Plasmodium falciparum PF3D7_0201800 Knob associated heat shock protein 40

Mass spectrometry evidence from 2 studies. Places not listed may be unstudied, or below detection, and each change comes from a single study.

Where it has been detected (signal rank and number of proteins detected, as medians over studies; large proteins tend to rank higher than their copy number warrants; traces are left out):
- asexual blood stage (Plasmodium falciparum with Homo sapiens) — no. 1900 of 5900 (1 study)
- cultured cells — no. 1900 of 4100 (1 study)
- gametocytes — no. 2000 of 4300 (1 study)